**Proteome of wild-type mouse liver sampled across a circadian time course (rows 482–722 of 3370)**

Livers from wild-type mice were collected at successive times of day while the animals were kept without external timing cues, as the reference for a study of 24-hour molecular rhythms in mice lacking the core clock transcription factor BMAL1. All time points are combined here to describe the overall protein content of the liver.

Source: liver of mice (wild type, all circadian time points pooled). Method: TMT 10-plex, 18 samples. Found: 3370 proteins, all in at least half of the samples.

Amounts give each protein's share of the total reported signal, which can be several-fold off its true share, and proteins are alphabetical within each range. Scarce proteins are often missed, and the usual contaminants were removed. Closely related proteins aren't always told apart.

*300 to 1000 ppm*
Symbol	Description
Abhd11	sn-1-specific diacylglycerol lipase ABHD11
Acaca	Acetyl-CoA carboxylase 1
Acad10	Acyl-CoA dehydrogenase family member 10
Acad9	Complex I assembly factor ACAD9, mitochondrial
Acadsb	Short/branched chain specific acyl-CoA dehydrogenase, mitochondrial
Afg3l2	Mitochondrial inner membrane m-AAA protease component AFG3L2
Agl	Glycogen debranching enzyme
Ahsg	Alpha-2-HS-glycoprotein
Anxa4	Annexin A4
Ap2b1	AP-2 complex subunit beta
Asl	Argininosuccinate lyase
Asph	Aspartyl/asparaginyl beta-hydroxylase
Atp5f1d	ATP synthase F(1) complex subunit delta, mitochondrial
Atp5f1e	ATP synthase F(1) complex subunit epsilon, mitochondrial
Auh	Methylglutaconyl-CoA hydratase, mitochondrial
Azgp1	Zinc-alpha-2-glycoprotein
Baat	Bile acid-CoA:amino acid N-acyltransferase
Bckdhb	2-oxoisovalerate dehydrogenase subunit beta, mitochondrial
Bsg	Basigin
C1qbp	Complement component 1 Q subcomponent-binding protein, mitochondrial
C8a	Complement component C8 alpha chain
Calm3/Calm2/Calm1	Calmodulin-3
Calu	Calumenin
Cbr4	3-oxoacyl-[acyl-carrier-protein] reductase
Cct7	T-complex protein 1 subunit eta
Cd1d1/Cd1d2	Antigen-presenting glycoprotein CD1d1
Cdc42	Cell division control protein 42 homolog
Ces1c	Carboxylesterase 1C
Ces1e	Carboxylesterase 1E
Ces2g	Carboxylic ester hydrolase
Cfb	Complement factor B
Cfh	Complement factor H
Cfl1	Cofilin-1
Cgn	Cingulin
Cisd1	CDGSH iron-sulfur domain-containing protein 1
Cltb	Clathrin light chain B
Clu	Clusterin
Cnpy2	Protein canopy homolog 2
Col14a1	Collagen alpha-1(XIV) chain
Col1a1	Collagen alpha-1(I) chain
Col1a2	Collagen alpha-2(I) chain
Col6a1	Collagen alpha-1(VI) chain
Copa	Coatomer subunit alpha
Cox7b	Cytochrome c oxidase subunit 7B, mitochondrial
Cp	Ceruloplasmin
Cpox	Oxygen-dependent coproporphyrinogen-III oxidase, mitochondrial
Cpq	Carboxypeptidase Q
Crot	Peroxisomal carnitine O-octanoyltransferase
Csad	Cysteine sulfinic acid decarboxylase
Ctnnb1	Catenin beta-1
Ctsd	Cathepsin D
Cyp2c67	Cytochrome P450, family 2, subfamily c, polypeptide 67
Cyp2d10	Cytochrome P450 2D10
Cyp2d22	Cytochrome P450
Cyp2j5	Cytochrome P450 2J5
Cyp4v2	Cytochrome P450 4V2
Dars1	Aspartate--tRNA ligase, cytoplasmic
Des	Desmin
Dhx9	ATP-dependent RNA helicase A
Dnaja3	DnaJ homolog subfamily A member 3, mitochondrial
Dnajb11	DnaJ homolog subfamily B member 11
Dsp	Desmoplakin
Echdc2	Enoyl-CoA hydratase domain-containing protein 2, mitochondrial
Eci2	Enoyl-CoA delta isomerase 2
Eef1d	Elongation factor 1-delta
Eef1g	Elongation factor 1-gamma
Ehd3	EH domain-containing protein 3
Eif3a	Eukaryotic translation initiation factor 3 subunit A
Eif4g1	Eukaryotic translation initiation factor 4 gamma 1
Eif5a	Eukaryotic translation initiation factor 5A-1
Erp29	Endoplasmic reticulum resident protein 29
Esd	S-formylglutathione hydrolase
Ethe1	Persulfide dioxygenase ETHE1, mitochondrial
Fahd1	Oxaloacetate tautomerase FAHD1, mitochondrial
Fahd2a	Oxaloacetate tautomerase Fahd2a, mitochondrial
Fam136a	Protein FAM136A
Fam162a	Protein FAM162A
Fbl	rRNA 2'-O-methyltransferase fibrillarin
Flna	Filamin-A
Gcat	2-amino-3-ketobutyrate coenzyme A ligase, mitochondrial
Glod4	Glyoxalase domain-containing protein 4
Glrx5	Glutaredoxin-related protein 5, mitochondrial
Gstt1	Glutathione S-transferase theta-1
H2-D1	H-2 class I histocompatibility antigen, D-B alpha chain
H2-K1	H-2 class I histocompatibility antigen, K-B alpha chain
H2ax	Histone H2AX
Hal	Histidine ammonia-lyase
Hibadh	3-hydroxyisobutyrate dehydrogenase, mitochondrial
Hint2	Adenosine 5'-monophosphoramidase HINT2
Hmgb1	High mobility group protein B1
Hpd	4-hydroxyphenylpyruvate dioxygenase
Hsd17b12	Very-long-chain 3-oxoacyl-CoA reductase
Hsdl2	Hydroxysteroid dehydrogenase-like protein 2
Isoc2a	Isochorismatase domain-containing protein 2A
Itga1	Integrin alpha-1
Itih1	Inter-alpha-trypsin inhibitor heavy chain H1
Jup	Junction plakoglobin
Kng1	Kininogen-1
Lactb2	Endoribonuclease LACTB2
Lasp1	LIM and SH3 domain protein 1
Ldha	L-lactate dehydrogenase A chain
Lman2	Vesicular integral-membrane protein VIP36
Lrrc59	Leucine-rich repeat-containing protein 59
Manf	Mesencephalic astrocyte-derived neurotrophic factor
Mbl1	Mannose-binding protein A
Mlec	Malectin
Mrps22	Small ribosomal subunit protein mS22
Msra	Mitochondrial peptide methionine sulfoxide reductase
Mtarc1	Mitochondrial amidoxime-reducing component 1
Mup1	
Mydgf	Myeloid-derived growth factor
Myl6	Myosin light polypeptide 6
Myo1c	Unconventional myosin-Ic
Nat8f2	N-acetyltransferase family 8 member 2
Ndrg2	Protein NDRG2
Ndufa13	NADH dehydrogenase [ubiquinone] 1 alpha subcomplex subunit 13
Ndufa2	NADH dehydrogenase [ubiquinone] 1 alpha subcomplex subunit 2
Ndufa5	NADH dehydrogenase [ubiquinone] 1 alpha subcomplex subunit 5
Ndufa7	NADH dehydrogenase [ubiquinone] 1 alpha subcomplex subunit 7
Ndufa8	NADH dehydrogenase [ubiquinone] 1 alpha subcomplex subunit 8
Ndufab1	Acyl carrier protein, mitochondrial
Ndufb5	NADH dehydrogenase [ubiquinone] 1 beta subcomplex subunit 5, mitochondrial
Ndufc2	NADH dehydrogenase [ubiquinone] 1 subunit C2
Ndufs6	NADH dehydrogenase [ubiquinone] iron-sulfur protein 6, mitochondrial
Ndufs7	NADH dehydrogenase [ubiquinone] iron-sulfur protein 7, mitochondrial
Ndufs8	NADH dehydrogenase [ubiquinone] iron-sulfur protein 8, mitochondrial
Nipsnap3b	Protein NipSnap homolog 3B
Nit2	Omega-amidase NIT2
Park7	Parkinson disease protein 7 homolog
Pdhb	Pyruvate dehydrogenase E1 component subunit beta, mitochondrial
Phyh	Phytanoyl-CoA dioxygenase, peroxisomal
Pkm	Pyruvate kinase PKM
Pm20d1	N-fatty-acyl-amino acid synthase/hydrolase PM20D1
Pon1	Serum paraoxonase/arylesterase 1
Pon3	Serum paraoxonase/lactonase 3
Ppa1	Inorganic pyrophosphatase
Ppa2	Inorganic pyrophosphatase 2, mitochondrial
Ppif	Peptidyl-prolyl cis-trans isomerase F, mitochondrial
Prdx6	Peroxiredoxin-6
Psmc3	26S proteasome regulatory subunit 6A
Psmd1	26S proteasome non-ATPase regulatory subunit 1
Psmd2	26S proteasome non-ATPase regulatory subunit 2
Psmd3	26S proteasome non-ATPase regulatory subunit 3
Ptbp1	Polypyrimidine tract-binding protein 1
Rab11b/Rab11a	Ras-related protein Rab-11B
Rac1/Rac3	Ras-related C3 botulinum toxin substrate 1
Ralgapa1	Ral GTPase-activating protein subunit alpha-1
Rars1	Arginine--tRNA ligase, cytoplasmic
Rbp4	Retinol-binding protein 4
Rdh11	Retinol dehydrogenase 11
Retsat	All-trans-retinol 13,14-reductase
Rgn	Regucalcin
Rmdn3	Regulator of microtubule dynamics protein 3
Rpl12	Large ribosomal subunit protein uL11
Rpl13	Large ribosomal subunit protein eL13
Rpl13a	Large ribosomal subunit protein uL13
Rpl14	Large ribosomal subunit protein eL14
Rpl17	Large ribosomal subunit protein uL22
Rpl18a	Large ribosomal subunit protein eL20
Rpl19	Large ribosomal subunit protein eL19
Rpl22	Large ribosomal subunit protein eL22
Rpl23	Large ribosomal subunit protein uL14
Rpl27	Large ribosomal subunit protein eL27
Rpl31	Large ribosomal subunit protein eL31
Rpl34	Large ribosomal subunit protein eL34
Rpl5	Large ribosomal subunit protein uL18
Rpn2	Dolichyl-diphosphooligosaccharide--protein glycosyltransferase subunit 2
Rps17	Small ribosomal subunit protein eS17
Rps20	Small ribosomal subunit protein uS10
Rps5	Small ribosomal subunit protein uS7
Sacm1l	Phosphatidylinositol-3-phosphatase SAC1
Samm50	Sorting and assembly machinery component 50 homolog
Sar1b	Small COPII coat GTPase SAR1B
Sdf2l1	Stromal cell-derived factor 2-like protein 1
Sds	L-serine dehydratase/L-threonine deaminase
Sec22b	Vesicle-trafficking protein SEC22b
Sec23a	Protein transport protein Sec23A
Sec31a	Protein transport protein Sec31A
Sec63	Translocation protein SEC63 homolog
Serpina1c	Serine (or cysteine) peptidase inhibitor, clade A, member 1C
Serpina3k	Serine protease inhibitor A3K
Sfpq	Splicing factor, proline- and glutamine-rich
Sfxn1	Sideroflexin-1
Slc25a15	Mitochondrial ornithine transporter 1
Slco1b2	Solute carrier organic anion transporter family member 1B2
Spcs2	Signal peptidase complex subunit 2
Ssr3	Translocon-associated protein subunit gamma
Ssr4	Translocon-associated protein subunit delta
Stoml2	Stomatin-like protein 2, mitochondrial
Taldo1	Transaldolase
Tgm2	Protein-glutamine gamma-glutamyltransferase 2
Timm13	Mitochondrial import inner membrane translocase subunit Tim13
Timm44	Mitochondrial import inner membrane translocase subunit TIM44
Timm9	Mitochondrial import inner membrane translocase subunit Tim9
Tmem205	Transmembrane protein 205
Tmem30a	Cell cycle control protein 50A
Tpm4	Tropomyosin alpha-4 chain
Txndc12	Thioredoxin domain-containing protein 12
Uba1	Ubiquitin-like modifier-activating enzyme 1
Ugt1a7/Ugt1a2	UDP-glucuronosyltransferase 1A7
Ugt1a9	UDP-glucuronosyltransferase 1A9
Ywhaz	14-3-3 protein zeta/delta

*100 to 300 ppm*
Symbol	Name
Aars1	Alanine--tRNA ligase, cytoplasmic
Abca6	ATP-binding cassette sub-family A member 6
Acbd5	Acyl-CoA-binding domain-containing protein 5
Aldh8a1	2-aminomuconic semialdehyde dehydrogenase
Aldoa	Fructose-bisphosphate aldolase A
Atp5mj	ATP synthase F(0) complex subunit j, mitochondrial
Ccdc47	PAT complex subunit CCDC47
Cyp2c37	Cytochrome P450 2C37
Cyp3a13	Cytochrome P450 3A13
Cyp7b1	Cytochrome P450 7B1
Fah	Fumarylacetoacetase
Gstp1/Gstp2	Glutathione S-transferase P 1
Gstz1	Maleylacetoacetate isomerase
H1-0	Histone H1.0
Hagh	Hydroxyacylglutathione hydrolase, mitochondrial
Hao1	2-Hydroxyacid oxidase 1
Hdhd3	Haloacid dehalogenase-like hydrolase domain-containing protein 3
Hnrnpl	Heterogeneous nuclear ribonucleoprotein L
Iars2	Isoleucine--tRNA ligase, mitochondrial
Inhca	Inhibitor of carbonic anhydrase
Krt19	Keratin, type I cytoskeletal 19
Lamp2	Lysosome-associated membrane glycoprotein 2
Lgals9	Galectin-9
Mrc1	Macrophage mannose receptor 1
Naglu	Alpha-N-acetylglucosaminidase
Ndufs5	NADH dehydrogenase [ubiquinone] iron-sulfur protein 5
Ndufv3	NADH:ubiquinone oxidoreductase core subunit V3
Npm1	Nucleophosmin
Psmd11	26S proteasome non-ATPase regulatory subunit 11
Rmdn1	Regulator of microtubule dynamics protein 1
Rps24	Small ribosomal subunit protein eS24
Sec61b	Protein transport protein Sec61 subunit beta
Slc25a10	Mitochondrial dicarboxylate carrier
Sqor	Sulfide:quinone oxidoreductase, mitochondrial
Stbd1	Starch-binding domain-containing protein 1
Tecr	Very-long-chain enoyl-CoA reductase
Tmod3	Tropomodulin-3
Tmt1a	AAM-B protein
Tpm1	Tropomyosin 1, alpha